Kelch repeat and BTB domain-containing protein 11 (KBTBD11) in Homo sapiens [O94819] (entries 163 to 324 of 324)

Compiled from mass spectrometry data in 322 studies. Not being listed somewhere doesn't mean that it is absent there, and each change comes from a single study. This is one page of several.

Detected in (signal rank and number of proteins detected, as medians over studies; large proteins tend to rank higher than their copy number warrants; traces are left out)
* peripheral blood leukemia cells [#3500 of 5600 (3 studies, 3200 to 3700)]
* colorectal tumor [#4200 of 8000 (2 studies, 3700 to 4800)]
* proximal tubular epithelial cells [#3800 of 6400 (1 study)]
* SKM-1 cells [#3700 of 6000 (1 study)]
* Mast97 cells [#4500 of 8700 (1 study)]
* NB4 cells [#3700 of 6000 (1 study)]
* TT cells [#4400 of 8100 (1 study)]
* myocardium [#3800 of 6000 (1 study)]
* skeletal muscle [#3500 of 5100 (1 study)]
* sperm [#4100 of 6800 (2 studies, 3200 to 5000)]
* head and neck squamous cell carcinoma tumor [#4700 of 9200 (1 study)]
* liver endothelial cells [#4500 of 8400 (1 study)]
* NB1 cells [#4500 of 8300 (2 studies, 4200 to 4900)]
* retinal pigment epithelium [#4200 of 7100 (1 study)]
* THP-1 macrophages (Homo sapiens with Vaccinia virus) [#4300 of 7200 (1 study)]
* liver metastasis [#4200 of 7000 (1 study)]
* THP-1 macrophages [#3800 of 5600 (4 studies, 2700 to 4300)]
* MM1 cells [#3900 of 5900 (1 study)]
* AML cells [#4000 of 6200 (2 studies, 3600 to 4400)]
* bone marrow plasma cells [#3900 of 5900 (1 study)]
* PSN1 cells [#4800 of 8900 (1 study)]
* synovial membrane [#4300 of 7000 (1 study)]
* SK-N-BE(2) cells (Homo sapiens with Human alphaherpesvirus 3) [#3900 of 5600 (1 study)]
* TEX cells [#4300 of 6800 (1 study)]
* MDA-MB-468 cells [#5500 of 11000 (1 study)]
* metastatic pancreatic ductal adenocarcinoma tumor [#4400 of 7000 (1 study)]
* left ventricle [#4400 of 6700 (2 studies, 4000 to 4800)]
* HEK293 Flp-In cells [#5000 of 8400 (1 study)]
* kidney tubular epithelial cells [#5300 of 9200 (1 study)]
* melanoma [#4700 of 7300 (1 study)]
* HAP1 cells [#5100 of 8600 (3 studies, 4500 to 6200)]
* prostate cancer cells [#5500 of 9600 (1 study)]
* articular chondrocytes [#4800 of 7200 (1 study)]
* HCT116 cells [#5200 of 8500 (2 studies, 4500 to 5900)]
* SNU-C5 cells [#5100 of 8000 (1 study)]
* pancreatic neuroendocrine neoplasm [#4800 of 7000 (1 study)]
* SNU-C5 cells (Homo sapiens with Escherichia coli) [#5500 of 9100 (1 study)]
* COR-L24 cells [#5300 of 8500 (1 study)]
* D283 Med cells [#5700 of 9600 (1 study)]
* HEK293T cells [#5100 of 7700 (6 studies, 3400 to 6700)]
* Huh7 cells [#6100 of 11000 (1 study)]
* MEL202 R625G-DEG cells [#5300 of 7900 (1 study)]
* lymphoma cell lines [#5800 of 9100 (1 study)]
* T-REx-293 cells [#5800 of 8900 (1 study)]
* HT-29 cells [#6400 of 9400 (2 studies, 6000 to 6700)]

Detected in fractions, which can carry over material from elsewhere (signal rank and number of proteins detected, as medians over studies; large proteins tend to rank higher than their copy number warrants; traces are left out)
* angular gyrus, sarkosyl-insoluble fraction [#200 of 7500 (1 study)]
* angular gyrus, Sarkosyl-soluble fraction [#160 of 4000 (1 study)]
* white matter, extracellular vesicles [#330 of 3500 (1 study)]
* hippocampus, RIPA buffer extract [#410 of 4200 (1 study)]
* cerebral cortex, sarkosyl-insoluble fraction [#290 of 1800 (1 study)]
* cerebral cortex, microvessels [#770 of 6100 (1 study)]
* blood plasma, depleted of abundant proteins [#480 of 2200 (1 study)]
* fetal cortex cerebroids, insoluble extracellular matrix fraction [#520 of 2500 (1 study)]
* frontal cortex, sarkosyl-insoluble fraction [#490 of 2100 (1 study)]
* cerebral cortex, synaptoneurosomes [#800 of 5400 (1 study)]
* fetal cortex cerebroids, soluble ECM fraction [#650 of 2800 (1 study)]
* retina, lysis buffer extract [#950 of 4400 (1 study)]
* spinal cord, synaptoneurosomes [#1100 of 5500 (1 study)]
* brain white matter, myelin [#1400 of 4600 (1 study)]

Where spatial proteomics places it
* nucleus [U2OS cells, Flp-In 293 cells, THP-1 cells]

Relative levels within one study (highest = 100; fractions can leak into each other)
* bone cancer cell lines 100, kidney cancer cell lines 88, stomach cancer cell lines 49, large intestine cancer cell lines 46, down to thyroid cancer cells 14
* OCI-AML5 cells 100, U-937 cells 76, MOLM-13 cells 58, Kasumi-1 cells 49, down to OCI-AML3 cells 6
* HAL-01 cells 100, RCH-ACV cells 57, COG-LL-402h cells 39, MOLT-3 cells 39, down to COG-LL-332h cells 9
* TT cells 100, COR-L24 cells 65, KYSE-270 cells 28
* AsPC-1 cells 100, Panc 10.05 cells 2
* NOMO-1 cells 100

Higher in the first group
* 22Rv1 prostate cancer cells vs benign RWPE-1 cells, both in MEM, in human 22Rv1 prostate cancer cells vs human RWPE-1 benign prostate epithelial cells: quantified only in 22Rv1 (n=3)
* prototypic OROV BeAn infection vs mock, in brain organoids derived from human induced pluripotent stem cells: 1.7× (n=3)
* SARS-CoV-2 infection (24 h) vs mock, in human Calu-3 cells: 1.7× (n=3)
* differentiated cells vs stem cells, in differentiated epithelial cells of human colon organoids grown in vitro vs stem cells of human colon organoids grown in vitro: 1.8× (n=3)
* cortical organoids (IDMA medium) vs undifferentiated iPSCs, in 10-week cortical organoids differentiated from human induced pluripotent stem cells vs human induced pluripotent stem cells (UCLiOO017-A-1 line): 410× (n=3)
* cortical organoids (BrainPhys medium) vs undifferentiated iPSCs, in 10-week cortical organoids differentiated from human induced pluripotent stem cells vs human induced pluripotent stem cells (UCLiOO017-A-1 line): 390× (n=3)
* Torin vs DMSO, in cultured human cells (FamC set): 1.3× (n=4)
* 14 days of differentiation (PBS) vs undifferentiated, in human neural stem cells differentiated in culture for 14 days vs human neural stem cells in culture: 2.4× (n=3)
* rosiglitazone vs solvent control, in adipocytes differentiated in culture from stromal vascular fraction cells of human subcutaneous adipose tissue: 1.7× (n=7)
* embryoid bodies vs iPSCs, in embryoid bodies differentiated from human hi12 iPSCs vs human hi12 induced pluripotent stem cells: 3.3× (n=3)
* embryoid body differentiation vs undifferentiated stem cells, in embryoid bodies differentiated from human H9 embryonic stem cells vs human H9 embryonic stem cells: 1.4× (n=3)
* gefitinib-resistant HCC827/GR vs parental HCC827, in human HCC827 lung adenocarcinoma cells: quantified only in GR resistant (n=3)
* induced hepatocytes vs iPSCs, both control, in induced hepatocytes differentiated from human iPSCs in culture vs human induced pluripotent stem cells: quantified only in iHep control (n=5)
* Ngn2-induced neurons (18 days) vs hiPSCs, in human hiPSC-derived Ngn2-induced neurons vs human hiPSCs: 18× (n=2)
* day 4 vs day 0 of neuronal differentiation, in H9 human embryonic stem cells differentiating into induced neurons by NGN2 induction: 1.5× (n=2)
* day 6 vs day 0 of neuronal differentiation, in H9 human embryonic stem cells differentiating into induced neurons by NGN2 induction: 2.3× (n=2)
* day 8 vs day 0 of neuronal differentiation, in H9 human embryonic stem cells differentiating into induced neurons by NGN2 induction: 3.3× (n=2)
* day 10 vs day 0 of neuronal differentiation, in H9 human embryonic stem cells differentiating into induced neurons by NGN2 induction: 3.4× (n=2)
* day 12 vs day 0 of neuronal differentiation, in H9 human embryonic stem cells differentiating into induced neurons by NGN2 induction: 3.6× (n=2)
* 9 days of differentiation vs undifferentiated iPSCs, in human iPSC-derived NGN2-induced glial-free excitatory neurons (igNeurons) differentiated from iPSCs: 9.5× (n=3)
* day 15 vs day 9 of differentiation, in human iPSC-derived NGN2-induced glial-free excitatory neurons (igNeurons) differentiated from iPSCs: 1.5× (n=3)
* day 40 neurons vs undifferentiated iPSCs, in human iPSC-derived NGN2-induced glial-free excitatory neurons (igNeurons) differentiated from iPSCs: 33× (n=3)
* day 7 of neuronal induction vs undifferentiated iPSCs, in human iPSC-derived cells carrying doxycycline-inducible NGN2, cultured feeder-free: 6× (n=3)
* day 14 of neuronal induction vs undifferentiated iPSCs, in human iPSC-derived cells carrying doxycycline-inducible NGN2, cultured feeder-free: 10× (n=3)
* day 7 of neuronal differentiation vs undifferentiated iPSCs, in human KOLF2.1J iPSCs differentiated into neurons in culture: 4.6× (n=5)
* day 10 of neuronal differentiation vs undifferentiated iPSCs, in human KOLF2.1J iPSCs differentiated into neurons in culture: 11× (n=5)
* day 14 of neuronal differentiation vs undifferentiated iPSCs, in human KOLF2.1J iPSCs differentiated into neurons in culture: 18× (n=5)
* day 21 of neuronal differentiation vs undifferentiated iPSCs, in human KOLF2.1J iPSCs differentiated into neurons in culture: 25× (n=5)
* day 28 of neuronal differentiation vs undifferentiated iPSCs, in human KOLF2.1J iPSCs differentiated into neurons in culture: 31× (n=5)
* day 11 of differentiation vs day 0 iPSCs, in human Ff-I01 iPSCs differentiated into hepatocyte-like cells in 2D culture: 1.5× (n=3)
* day 13 of differentiation vs day 0 iPSCs, in human Ff-I01 iPSCs differentiated into hepatocyte-like cells in 2D culture: 1.8× (n=3)
* day 17 of differentiation vs day 0 iPSCs, in human Ff-I01 iPSCs differentiated into hepatocyte-like cells in 2D culture: 2.1× (n=2)
* day 21 of differentiation vs day 0 iPSCs, in human Ff-I01 iPSCs differentiated into hepatocyte-like cells in 2D culture: 1.7× (n=3)
* LNCaP prostate cancer cells vs benign RWPE-1 cells, both in MEM, in human LNCaP prostate cancer cells vs human RWPE-1 benign prostate epithelial cells: quantified only in LNCaP (n=3)
* day 15 of differentiation vs day 0, wild type, in human LUHMES cells differentiated towards neurons in culture: 2.8× (n=3)
* 100 nM crenolanib vs DMSO control, in extracellular vesicles secreted by human MOLM-14 acute myeloid leukemia cells: 1.7× (n=3)
* 10 nM crenolanib plus 50 nM HPI-1 vs DMSO control, in extracellular vesicles secreted by human MOLM-14 acute myeloid leukemia cells: 1.6× (n=3)
* ALKAL2 with lorlatinib vs ALKAL2 alone, 24 h, in human NB1 neuroblastoma cells: 1.3× (n=2)
* pancreatoblastoma vs normal, in formalin-fixed paraffin-embedded pancreas tissue from people: 2.2× (n=9)
* 500 nM brequinar (7 days) vs DMSO, in human PaTu-8902 pancreatic cancer cells: 1.4× (n=3)
* 5 uM brequinar (7 days) vs DMSO, in human PaTu-8902 pancreatic cancer cells: 2.2× (n=3)
* PC3 prostate cancer cells vs benign RWPE-1 cells, both in MEM, in human PC3 prostate cancer cells vs human RWPE-1 benign prostate epithelial cells: quantified only in PC3 (n=3)
* doxycycline-induced EWSR1-FLI1 knockdown vs untreated, in human RD-ES Ewing sarcoma cells with doxycycline-inducible EWSR1-FLI1 shRNA: 1.6× (n=3)
* day 3 vs day 0 of neuronal induction, 2D culture, in human ReNcell neural stem cells differentiated into neurons: 1.7× (n=2)
* day 8 vs day 0 of neuronal induction, 2D culture, in human ReNcell neural stem cells differentiated into neurons: 3.7× (n=2)
* day 18 vs day 0 of neuronal induction, 2D culture, in human ReNcell neural stem cells differentiated into neurons: 5.7× (n=2)
* day 3 vs day 0 of neuronal induction, 3D culture, in human ReNcell neural stem cells differentiated into neurons: 1.9× (n=2); this study has 2 more such comparisons
* differentiated vs undifferentiated, wild type, in human SH-SY5Y neuroblastoma cells: 2.2× (n=3)
* FT671 vs DMSO, undifferentiated, in human SH-SY5Y neuroblastoma cells: 2.7× (n=3)
* retinoic acid in 3% FBS for 6 days vs undifferentiated, in human SH-SY5Y neuroblastoma cells: 1.7× (n=3)
* retinoic acid then retinoic acid plus TPA in 3% FBS for 6 days vs undifferentiated, in human SH-SY5Y neuroblastoma cells: 2.1× (n=3)
* day 60 vs day 40, in intact dorsal forebrain-enriched telencephalic organoids grown from human H9 embryonic stem cells: 1.4× (n=3)
* day 90 vs day 60, in intact dorsal forebrain-enriched telencephalic organoids grown from human H9 embryonic stem cells: 1.4× (n=3)

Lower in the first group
* long-term zinc treatment vs untreated, in human 22Rv1 prostate cancer cells: 3.3× (n=3)
* triple-negative breast tumor vs matched adjacent non-tumor tissue, in surgically resected breast tissue from patients with triple-negative breast cancer: 3.6× (n=9)
* doxycycline-induced EWSR1-ERG knockdown vs untreated, in human CHLA-25 Ewing sarcoma cells with doxycycline-inducible EWSR1-ERG shRNA: 1.8× (n=3)
* Barrett's esophagus vs normal esophagus, in esophageal biopsies from humans: 21× (n=5)
* FLAG-UPF3A overexpression vs wild type, in human HEK293 cells: quantified only in wild type (n=4)
* Crohn's disease vs healthy control, in intestinal biopsies (ileum or colon) from newly diagnosed, treatment-naive patients and healthy controls: 1.6× (n=67)
* passage 0 vs day 17 of differentiation, in human induced pluripotent stem cells differentiated into keratinocytes in culture: 4.3× (n=5)
* day 34 vs day 22 of differentiation, in kidney organoids differentiated from human induced pluripotent stem cells: 2.9× (n=3)
* hepatocellular carcinoma tumor vs adjacent non-tumor tissue, in liver tissue from patients with hepatocellular carcinoma: 2.1× (n=124)
* lymphocyte-rich hepatocellular carcinoma vs adjacent normal tissue, in formalin-fixed paraffin-embedded liver tissue from patients with hepatocellular carcinoma: 1.9× (n=13)
* lung tumor vs normal tumor-adjacent tissue, in lung tissue of non-small cell lung cancer patients: 2.1× (n=25)
* large cell neuroendocrine carcinoma vs adenocarcinoma, in early-stage non-small cell lung cancer tumours: 1.3× (n=10)
* A-83-01 vs no inhibitor, both with TGFb, in human LX2 hepatic stellate cells: 1.5× (n=3)
* M1 macrophages vs monocytes, in monocyte-derived myeloid cells from healthy human blood donors vs monocytes from healthy human blood donors: quantified only in Monocytes (n=3)
* day 59 duct-like organoids vs day 13 pancreatic progenitors, in pancreatic cells differentiated in vitro from human embryonic stem cell line HUES8: 1.5× (n=3)
* heterozygous USP7 knockout vs wild type, undifferentiated, in human SH-SY5Y neuroblastoma cells: 2× (n=3)
* doxycycline-induced EWSR1-FLI1 knockdown vs untreated, in human TC-32 Ewing sarcoma cells with doxycycline-inducible EWSR1-FLI1 shRNA: 1.7× (n=3)
* M1-like polarization (IFN-gamma + LPS) vs M0 macrophages, in PMA-differentiated human THP-1 macrophages: 1.6× (n=3)
* prostratin vs untreated, in human U1 promonocytic cells latently infected with HIV-1: 1.7× (n=3)

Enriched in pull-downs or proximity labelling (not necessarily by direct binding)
* APEX2-ULK1 vs APEX2 alone, both with non-targeting siRNA, in APEX2 proximity-labelling streptavidin pull-downs from human HEK293 Flp-In T-REx cells: quantified only in APEX2-ULK1, control siRNA (n=3)
* PRICKLE2 miniTurboID vs miniTurboID alone, in streptavidin pull-downs of biotinylated proteins from human HEK293 T-REx cells expressing miniTurboID-V5: 3.9× (n=5)
* PRICKLE3 miniTurboID vs miniTurboID alone, in streptavidin pull-downs of biotinylated proteins from human HEK293 T-REx cells expressing miniTurboID-V5: 3.8× (n=5)

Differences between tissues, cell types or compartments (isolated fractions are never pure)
* primary adipocytes vs stromal vascular fraction, in Homo sapiens: 2.1× lower (n=7)
* nucleus vs cytosol, resting cells, in Homo sapiens CD4+ T cells: 3.1× lower (n=3)
* membrane/organelle fraction vs cytosol, resting cells, in Homo sapiens CD4+ T cells: 2.7× lower (n=3)
* isolated cerebral vessels vs bulk cortical tissue, in cortical brain tissue of healthy adult humans: 5× lower (n=4)
* cortical plate vs ventricular zone, in microdissected layers of human developing neocortex: 2.8× higher (n=4, technical repeats)
* hSYN1::dTomato+ neurons vs SOX2::EGFP+ progenitors at day 40, in Homo sapiens: 1.7× higher (n=3)
* hSYN1::dTomato+ neurons vs SOX2::EGFP+ progenitors at day 60, in Homo sapiens: 1.6× higher (n=3)
* hSYN1::dTomato+ neurons vs SOX2::EGFP+ progenitors at day 90, in Homo sapiens: 1.3× higher (n=3)
* hSYN1::dTomato+ neurons vs SOX2::EGFP+ progenitors at day 120, in Homo sapiens: 1.4× higher (n=3)
* ductal organoids vs exocrine tissue, in Homo sapiens: 4.7× lower (n=2)
* islets vs exocrine tissue, non-pregnant, in Homo sapiens: 2.6× lower (n=6)

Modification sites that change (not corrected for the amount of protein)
* S107 phosphorylation (O94819): DYRK1A(WT)-SFB overexpression vs parental, in human RPE-1 retinal pigment epithelial cells: 1.6× higher (n=4)
* S107 phosphorylation (O94819): differentiated adipocytes (solvent) vs preadipocytes, in differentiated human SGBS adipocytes at day 12 vs human SGBS preadipocytes: 3.2× higher (n=4)
* S107 phosphorylation (O94819): 8 days vs 0 min of differentiation, in human pluripotent stem cells differentiating into cerebral organoids: 2× higher (n=4)
* S310 phosphorylation (O94819): 30 min anti-IgM stimulation vs unstimulated, both with DMSO solvent, in human BL-2 Burkitt lymphoma cells: 1.4× lower (n=2)
* S310 phosphorylation (O94819): DYRK1A(WT)-SFB overexpression vs parental, in human RPE-1 retinal pigment epithelial cells: 1.9× higher (n=4)
* S310 and/or S314 phosphorylation (O94819): CT45 siRNA vs control siRNA, carboplatin, in human 59M ovarian cancer cells: 2.4× higher (n=4)
* S314 phosphorylation (O94819): DYRK1A(WT)-SFB overexpression vs parental, in human RPE-1 retinal pigment epithelial cells: 2× higher (n=4)
* S314 phosphorylation (O94819): 4 days vs 0 min of differentiation, in human pluripotent stem cells differentiating into cerebral organoids: 2.1× higher (n=4)
* S314 phosphorylation (O94819): 8 days vs 0 min of differentiation, in human pluripotent stem cells differentiating into cerebral organoids: 2.6× higher (n=4)
* S314 phosphorylation (O94819): MRTX1257 (72 h) vs DMSO, in human SW837 colorectal cancer cells: 1.6× higher (n=4)